Large ribosomal subunit protein eL27 (Rpl27) in Mus musculus (entries 1 to 285 of 570)

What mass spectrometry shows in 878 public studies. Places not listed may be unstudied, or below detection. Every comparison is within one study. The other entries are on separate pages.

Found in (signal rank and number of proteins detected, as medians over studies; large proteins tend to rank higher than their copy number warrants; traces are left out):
* small cell lung cancer cells [#16 of 5700 (1 study)]
* J774A.1 cells (Mus musculus with Mycobacterium smegmatis) [#12 of 430 (1 study)]
* CGR8 cells [#57 of 6000 (1 study)]
* J774A.1 cells [#46 of 3200 (2 studies, 8 to 84)]
* tenocytes [#68 of 6200 (1 study)]
* cultured microglia [#75 of 7000 (1 study)]
* E0771 cells [#72 of 6000 (1 study)]
* bone marrow inflammatory monocytes [#78 of 6700 (1 study)]
* Hepa 1-6 cells [#75 of 6100 (2 studies, 39 to 110)]
* Paneth cells (Mus musculus with Salmonella enterica) [#66 of 4600 (1 study)]
* pancreatic cancer organoids [#71 of 5100 (1 study)]
* neuroblastoma tumor [#92 of 8200 (2 studies, 85 to 98)]
* head [#82 of 5800 (1 study)]
* forebrain excitatory neurons [#81 of 4700 (1 study)]
* muscle stem cells [#92 of 5900 (2 studies, 62 to 120)]
* dorsal root ganglion [#110 of 7900 (3 studies, 88 to 1000)]
* peritoneal macrophages [#100 of 6800 (1 study)]
* leukemia stem cells [#100 of 6100 (2 studies, 61 to 140)]
* Paneth cells [#88 of 4600 (1 study)]
* pancreas [#82 of 4000 (4 studies, 58 to 340)]
* CD8+ T cells [#110 of 6500 (15 studies, middle half 68 to 180)]
* Pfa1 embryonic fibroblasts [#58 of 1900 (1 study)]
* BMA3.1A7 cells [#100 of 5500 (1 study)]
* Pfa1 cells [#88 of 4100 (1 study)]
* thymus [#130 of 7800 (3 studies, 120 to 200)]
* paw skin [#120 of 6900 (2 studies, 63 to 180)]
* mammary tumor cells [#76 of 2800 (2 studies, 74 to 77)]
* IMG microglial cells [#130 of 7700 (2 studies, 99 to 160)]
* Neuro-2a cells [#110 of 5200 (4 studies, 64 to 160)]
* lung adenocarcinoma cells [#110 of 5500 (1 study)]
* posterior presomitic mesoderm [#130 of 7400 (1 study)]
* BV-2 cells [#120 of 6000 (5 studies, 45 to 170)]
* pluripotent stem cells [#130 of 7000 (1 study)]
* cytotoxic T cells [#130 of 6600 (5 studies, 120 to 300)]
* LM3 cells [#120 of 5800 (1 study)]
* marginal zone B cells [#110 of 4900 (1 study)]
* splenic marginal zone B cells [#110 of 4900 (1 study)]
* primary myoblasts [#120 of 5000 (2 studies, 86 to 150)]
* embryonic fibroblasts [#120 of 4800 (26 studies, middle half 72 to 290)]
* kidney glomerulus [#160 of 8800 (1 study)]
* jejunum [#130 of 5400 (3 studies, 46 to 410)]
* gastruloids [#120 of 5000 (1 study)]
* anterior presomitic mesoderm [#150 of 7500 (1 study)]
* MEF cells [#120 of 5100 (1 study)]
* colon (Mus musculus with Citrobacter rodentium) [#130 of 4700 (1 study)]
* natural killer cells [#130 of 4600 (2 studies, 42 to 210)]
* C2C12 cells [#150 of 6100 (2 studies, 67 to 230)]
* embryonic stem cells [#140 of 4900 (26 studies, middle half 44 to 210)]
* somites [#170 of 7500 (1 study)]
* hematopoietic progenitor cells [#160 of 6600 (1 study)]
* CLU177 cells [#130 of 4100 (1 study)]
* alveolar macrophages [#130 of 4000 (1 study)]
* lineage-negative bone marrow cells [#130 of 4000 (1 study)]
* immortalized bone marrow-derived macrophages [#140 of 4400 (5 studies, 86 to 250)]
* mIMCD-3 cells [#150 of 5100 (2 studies, 81 to 230)]
* kidney medullary cells [#140 of 4200 (1 study)]
* liver-recruited macrophages [#150 of 4600 (1 study)]
* spinal cord macrophages [#200 of 8400 (1 study)]
* cardiac outflow tract [#180 of 6200 (1 study)]
* intestinal smooth muscle [#70 of 960 (1 study)]
* NIH-3T3 cells [#150 of 4100 (10 studies, middle half 98 to 200)]
* RAW264.7 cells [#140 of 3800 (6 studies, 47 to 560)]
* intestinal epithelial cells [#200 of 7300 (1 study)]
* immortalized macrophages [#140 of 3400 (2 studies, 98 to 170)]
* inhibitory forebrain neurons [#140 of 3800 (1 study)]
* CT26 cells [#110 of 2100 (1 study)]
* cardiac endothelial cells [#110 of 2100 (1 study)]
* 3T3-L1 adipocytes [#130 of 3000 (1 study)]
* tendon [#120 of 2300 (3 studies, 76 to 200)]
* cecal submucosal edema [#120 of 2100 (1 study)]
* blastocyst [#160 of 4200 (5 studies, 98 to 730)]
* GT1-7 cells [#160 of 3700 (1 study)]
* reticulocytes [#120 of 2000 (1 study)]
* bone marrow pro/pre-B cells [#170 of 4200 (1 study)]
* Hoxb8-derived macrophages [#190 of 5100 (2 studies, 180 to 210)]
* primary neurons [#260 of 9200 (1 study)]
* cancer-associated fibroblasts [#210 of 5500 (1 study)]
* macrophages [#210 of 5500 (2 studies, 140 to 280)]
* osteoclasts [#170 of 3400 (1 study)]
* γδT17 cells [#220 of 6100 (1 study)]
* peritoneal exudate cells [#200 of 4700 (1 study)]
* T-cell blasts [#190 of 4100 (1 study)]
* Y1 cells [#170 of 3400 (1 study)]
* intestinal crypt (Paneth cell-enriched) [#94 of 1000 (1 study)]
* pancreatic cancer cells [#250 of 7100 (1 study)]
* hippocampal neurons [#260 of 7300 (2 studies, 220 to 310)]
* intestinal organoids [#210 of 4600 (3 studies, 74 to 600)]
* MutuDC cells [#250 of 6400 (1 study)]
* spermatocytes [#260 of 7000 (1 study)]
* splenic red pulp macrophages [#260 of 6400 (1 study)]
* small intestine epithelium [#210 of 4200 (2 studies, 160 to 260)]
* bEnd.3 cells [#240 of 5300 (2 studies, 150 to 320)]
* pancreatic islets [#240 of 5500 (7 studies, 98 to 800)]
* calvarial osteoblasts [#230 of 4800 (1 study)]
* Hoxb8 progenitor cells [#230 of 4800 (1 study)]
* Ba/F3 cells [#240 of 4900 (3 studies, 180 to 280)]
* fetal liver HSPCs [#210 of 3800 (1 study)]
* preCFU-E bone marrow progenitors [#230 of 4400 (1 study)]
* lung tumor-derived cells [#150 of 1800 (1 study)]
* neural progenitor cells [#170 of 2400 (3 studies, 70 to 330)]
* activated B cells [#310 of 7800 (2 studies, 150 to 470)]
* muscle-tendon junction [#210 of 3400 (1 study)]
* lens [#200 of 3100 (2 studies, 160 to 230)]
* retinal progenitor cells [#250 of 4700 (1 study)]
* AML12 cells [#230 of 4100 (3 studies, 110 to 260)]
* LSK hematopoietic stem and progenitor cells [#140 of 1500 (1 study)]
* spleen [#300 of 6300 (12 studies, middle half 140 to 380)]
* RIL-175 cells [#160 of 1900 (1 study)]
* spleen B cells [#290 of 5900 (2 studies, 260 to 310)]
* activated CD4+ T cells [#250 of 4600 (2 studies, 240 to 270)]
* bone marrow [#200 of 2600 (5 studies, 160 to 460)]
* embryo [#290 of 5400 (2 studies, 130 to 450)]
* microglia [#300 of 6000 (9 studies, middle half 230 to 880)]
* intestinal crypts [#250 of 3800 (2 studies, 110 to 380)]
* midbrain [#290 of 5100 (1 study)]
* MPC3 cells [#200 of 2500 (1 study)]
* naive CD8+ T cells [#280 of 4700 (2 studies, 95 to 460)]
* gonadal white adipocytes [#360 of 7600 (1 study)]
* T cells [#300 of 5100 (4 studies, 68 to 490)]
* liver sinusoidal endothelial cells [#340 of 6500 (1 study)]
* small intestine [#330 of 6000 (2 studies, 260 to 400)]
* B cells [#300 of 4700 (2 studies, 220 to 370)]
* pre-B cells [#240 of 3000 (2 studies, 100 to 370)]
* prostate [#240 of 3100 (2 studies, 140 to 340)]
* EpH4 cells [#180 of 1800 (1 study)]
* embryonic cerebral cortex [#340 of 6200 (2 studies, 280 to 400)]
* CD4+ T cells [#340 of 6100 (9 studies, middle half 160 to 530)]
* fibroblasts [#360 of 6400 (2 studies, 220 to 490)]
* stomach [#390 of 7700 (3 studies, 140 to 670)]
* NCU10K cells [#270 of 3600 (1 study)]
* tail tendon [#220 of 2300 (1 study)]
* bone marrow monocytes [#300 of 4100 (1 study)]
* C2C12 myotubes [#290 of 3700 (4 studies, 24 to 470)]
* glomerular endothelial cells [#300 of 4000 (1 study)]
* colon crypt stem cells [#190 of 1600 (1 study)]
* adipose tissue [#390 of 6500 (1 study)]
* KP-1 cells [#300 of 3600 (1 study)]
* calvaria [#330 of 4600 (1 study)]
* spermatogonia [#380 of 5900 (2 studies, 220 to 550)]
* mesangial cells [#300 of 3500 (1 study)]
* iKras PDAC cells [#360 of 5100 (1 study)]
* granulosa cells [#290 of 3200 (1 study)]
* bone marrow-derived dendritic cells [#280 of 2900 (2 studies, 200 to 350)]
* cortical cultures (Mus musculus with Human alphaherpesvirus 1) [#330 of 4100 (1 study)]
* neural stem cells [#310 of 3600 (4 studies, 130 to 710)]
* bone marrow-derived macrophages [#310 of 3600 (13 studies, middle half 230 to 800)]
* glomeruli [#520 of 9700 (1 study)]
* colon absorptive progenitor cells [#210 of 1600 (1 study)]
* cornea [#170 of 1000 (2 studies, 110 to 230)]
* back skin [#320 of 3600 (1 study)]
* forearm bone [#430 of 6400 (1 study)]
* morula [#260 of 2400 (4 studies, 200 to 1800)]
* thoracic aorta [#480 of 7900 (1 study)]
* RAW264.7 cells (Mus musculus with Streptococcus suis) [#280 of 2800 (1 study)]
* MIN6 cells [#400 of 5600 (2 studies, 260 to 550)]
* bone marrow-derived macrophages (Mus musculus with Mycobacterium avium) [#250 of 2100 (1 study)]
* ileum [#320 of 3600 (2 studies, 280 to 370)]
* spleen T cells [#310 of 3300 (1 study)]
* bone marrow-derived dendritic cells (Mus musculus with Murine coronavirus) [#270 of 2600 (1 study)]
* skin [#280 of 2600 (4 studies, 110 to 1300)]
* large intestine [#470 of 7300 (1 study)]
* pancreatic epithelial cells [#410 of 5400 (1 study)]
* hippocampal CA pyramidal cell layer [#350 of 3800 (1 study)]
* blood myeloid cells [#450 of 6000 (1 study)]
* distal colon [#450 of 6000 (1 study)]
* pelvis [#450 of 6100 (1 study)]
* cecum [#380 of 4200 (1 study)]
* lymph node fibroblastic reticular cells [#310 of 2800 (1 study)]
* submandibular gland [#370 of 3900 (1 study)]
* abscess interface (Mus musculus with Staphylococcus aureus) [#280 of 2200 (1 study)]
* skeletal muscle fibers [#230 of 1500 (3 studies, 120 to 660)]
* podocytes [#450 of 5500 (2 studies, 260 to 630)]
* cortical neurons [#430 of 4900 (9 studies, middle half 230 to 1300)]
* cortical cultures [#410 of 4200 (1 study)]
* pericytes [#450 of 5000 (1 study)]
* cerebellum [#430 of 4500 (10 studies, middle half 310 to 530)]
* femur [#500 of 6200 (1 study)]
* preMegE bone marrow progenitors [#410 of 4200 (1 study)]
* glomerulus [#410 of 4200 (5 studies, 290 to 520)]
* AML cells [#480 of 5600 (1 study)]
* colon [#380 of 3300 (12 studies, middle half 250 to 420)]
* proximal colon [#510 of 5900 (1 study)]
* round spermatids [#520 of 6100 (2 studies, 370 to 660)]
* sublingual gland [#420 of 3900 (1 study)]
* C2C12 myoblasts [#280 of 1700 (1 study)]
* colon secretory progenitor cells [#230 of 1100 (1 study)]
* neocortex [#490 of 5100 (1 study)]
* ovary [#570 of 6900 (2 studies, 240 to 900)]
* reprogrammed hepatocytes [#430 of 3800 (1 study)]
* liver [#470 of 4500 (94 studies, middle half 330 to 720)]
* colon enterocytes [#270 of 1500 (1 study)]
* bone marrow neutrophils [#440 of 3700 (4 studies, 49 to 860)]
* kidney abscess (Mus musculus with Staphylococcus aureus) [#330 of 2100 (1 study)]
* heart left ventricle [#490 of 4600 (4 studies, 280 to 1200)]
* activated T cells [#350 of 2300 (1 study)]
* lymph node T cells [#610 of 7000 (1 study)]
* intestinal villus [#240 of 1000 (1 study)]
* kidney (Mus musculus with Mouse kidney parvovirus) [#340 of 2100 (1 study)]
* intestine [#660 of 7600 (3 studies, 260 to 850)]
* lung tumor [#530 of 5000 (2 studies, 330 to 740)]
* blood basophils [#470 of 3700 (1 study)]
* back skin dermis [#330 of 1900 (1 study)]
* intestinal juice [#150 of 360 (1 study)]
* dentate gyrus granule cell layer [#470 of 3700 (1 study)]
* periodontal ligament [#170 of 500 (1 study)]
* late 1-cell embryo [#590 of 5200 (2 studies, 560 to 610)]
* retina [#540 of 4500 (11 studies, middle half 440 to 740)]
* forepaw [#480 of 3500 (1 study)]
* cornea (Mus musculus with Homo sapiens) [#240 of 830 (1 study)]
* preosteoclasts [#610 of 5600 (1 study)]
* ear dermis [#360 of 2000 (1 study)]
* activated splenocytes [#590 of 5000 (1 study)]
* Th17 cells [#570 of 4600 (2 studies, 120 to 1000)]
* Purkinje cells [#440 of 2600 (1 study)]
* muscle satellite cells [#440 of 2700 (1 study)]
* saliva [#450 of 2700 (1 study)]
* ileum (Mus musculus with Schistosoma mansoni) [#280 of 1100 (1 study)]
* KPK cells [#520 of 3700 (1 study)]
* embryo head [#740 of 7400 (1 study)]
* oocytes [#470 of 2800 (6 studies, 290 to 730)]
* alveolar type 2 cells [#540 of 3700 (1 study)]
* neural retina [#700 of 6200 (2 studies, 320 to 1100)]
* extensor digitorum longus muscle [#520 of 3400 (2 studies, 450 to 590)]
* primary hepatocytes [#630 of 4900 (2 studies, 160 to 1100)]
* hippocampal slice culture [#380 of 1800 (1 study)]
* frontal cortex [#660 of 5400 (2 studies, 530 to 800)]
* testis [#680 of 5500 (8 studies, middle half 430 to 990)]
* Hoxb8-FL cells [#470 of 2600 (1 study)]
* naive CD4+ T cells [#540 of 3500 (4 studies, 240 to 990)]
* germinal vesicle oocytes [#570 of 3800 (2 studies, 500 to 650)]
* MII oocytes [#680 of 5200 (3 studies, 460 to 1200)]
* lung [#690 of 5400 (20 studies, middle half 470 to 1100)]
* colon tuft cells [#270 of 830 (1 study)]
* 8-cell embryo [#470 of 2400 (3 studies, 310 to 850)]
* left ventricle [#670 of 4800 (5 studies, 510 to 2000)]
* MH22a cells [#780 of 6300 (1 study)]
* cultured hippocampal neurons [#660 of 4400 (1 study)]
* epididymal white adipose tissue [#690 of 4800 (5 studies, 390 to 1600)]
* kidney cortex [#430 of 1800 (1 study)]
* sciatic nerve [#760 of 5500 (6 studies, 280 to 2100)]
* spinal cord neural stem cells [#750 of 5400 (1 study)]
* nucleus pulposus [#670 of 4300 (1 study)]
* late 2-cell embryo [#750 of 5200 (2 studies, 720 to 790)]
* peritoneal mast cells [#720 of 4700 (1 study)]
* hepatocytes [#770 of 5300 (4 studies, 370 to 1300)]
* colon epithelium (Mus musculus with Citrobacter rodentium) [#860 of 6300 (1 study)]
* spinal cord stem cell cultures [#760 of 4900 (1 study)]
* skeletal muscle [#620 of 3300 (15 studies, middle half 440 to 810)]
* splenic CD4+ T cells [#460 of 1700 (1 study)]
* PMJ2-R cells [#210 of 370 (1 study)]
* gonadal adipose tissue [#890 of 6400 (1 study)]
* Renca cells [#340 of 920 (1 study)]
* brown adipose tissue [#750 of 4300 (11 studies, middle half 550 to 1000)]
* kidney [#800 of 4800 (28 studies, middle half 480 to 1000)]
* colonic mucus [#450 of 1500 (1 study)]
* LLC cells [#850 of 5500 (1 study)]
* gastric epithelial cells [#760 of 4400 (1 study)]
* brainstem [#820 of 5000 (2 studies, 360 to 1300)]
* hematopoietic stem cells [#460 of 1500 (3 studies, 280 to 660)]
* cortical thymic epithelial cells [#640 of 2900 (1 study)]
* kidney tubules [#920 of 6100 (2 studies, 810 to 1000)]
* pulmonary artery smooth muscle cells [#560 of 2200 (1 study)]
* quadriceps muscle [#760 of 4000 (3 studies, 380 to 910)]
* brain endothelial cells [#740 of 3700 (6 studies, 430 to 1100)]
* right ventricle [#840 of 4800 (4 studies, 610 to 1800)]
* muscle [#720 of 3500 (1 study)]
* cerebral cortex [#830 of 4500 (15 studies, middle half 630 to 1300)]
* subcutaneous white adipose tissue [#970 of 6100 (3 studies, 380 to 1400)]
* cortico-hippocampal neurons [#760 of 3800 (1 study)]
* heart [#740 of 3500 (34 studies, middle half 600 to 1100)]
* gastrocnemius muscle [#690 of 3100 (6 studies, 330 to 740)]
* striatum [#880 of 4900 (10 studies, middle half 650 to 1700)]
* Hoxb8-derived neutrophils [#780 of 3900 (1 study)]
* B16-F10 cells [#1100 of 7400 (1 study)]
* cortical GFP-negative cells [#800 of 3900 (2 studies, 480 to 1100)]
* aorta [#810 of 4000 (4 studies, 550 to 1000)]
* colon epithelial cells [#900 of 4700 (5 studies, 160 to 2100)]
* blood progenitor cells [#1200 of 8300 (1 study)]
* soleus muscle [#890 of 4500 (6 studies, 450 to 1200)]
* NSC-34 cells [#1100 of 6300 (1 study)]
* lung neutrophils [#840 of 4000 (2 studies, 760 to 930)]
* skin fibroblasts [#980 of 5400 (1 study)]
* tibialis anterior muscle [#600 of 2000 (3 studies, 260 to 620)]
* aortic root [#670 of 2400 (1 study)]
* hippocampus [#880 of 4200 (40 studies, middle half 780 to 1400)]